Coiled-coil domain-containing protein 40 (CCDC40), Homo sapiens

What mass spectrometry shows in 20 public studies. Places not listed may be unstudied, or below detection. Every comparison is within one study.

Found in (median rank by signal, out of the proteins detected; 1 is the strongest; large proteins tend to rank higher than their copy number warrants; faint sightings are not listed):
• sperm — rank 1400 of 3300 (8 studies, middle half 1200 to 1500)
• SKOV3-IP1 cells — rank 2000 of 6300 (1 study)
• honeycomb cyst airway — rank 1600 of 3500 (1 study)
• nasal epithelium ALI culture — rank 1900 of 4300 (1 study)
• small airway — rank 1500 of 2600 (1 study)
• nasal epithelium ALI culture (Homo sapiens with Severe acute respiratory syndrome coronavirus 2) — rank 1900 of 4300 (1 study)
• bronchoalveolar lavage fluid — rank 2100 of 4600 (1 study)
• keratinocytes — rank 2200 of 3300 (1 study)
• pelvis — rank 3300 of 5400 (1 study)
• skeletal muscle — rank 3400 of 5100 (1 study)
• BT-549 cells — rank 4300 of 7000 (1 study)

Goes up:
• alpha variant SARS-CoV-2 (7 days) vs not infected — human Calu-3 lung adenocarcinoma cells — 1.6× (n=3)
• day 7 of differentiation vs day 0 iPSCs — human Ff-I01 iPSCs differentiated into hepatocyte-like cells in 2D culture — 2.9× (n=3)
• day 9 of differentiation vs day 0 iPSCs — human Ff-I01 iPSCs differentiated into hepatocyte-like cells in 2D culture — 3.4× (n=3)
• day 11 of differentiation vs day 0 iPSCs — human Ff-I01 iPSCs differentiated into hepatocyte-like cells in 2D culture — 5.7× (n=3)
• day 13 of differentiation vs day 0 iPSCs — human Ff-I01 iPSCs differentiated into hepatocyte-like cells in 2D culture — 24× (n=3); this study has 2 more such comparisons
• reconditioning with whole blood vs decellularized — tissue-engineered human veins — 3× (n=15)

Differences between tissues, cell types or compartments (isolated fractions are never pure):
• FOXJ1-positive vs FOXJ1-negative epithelium — laser-microdissected epithelial cells from human fallopian tube lesions and high-grade serous carcinoma — 3× higher (n=25)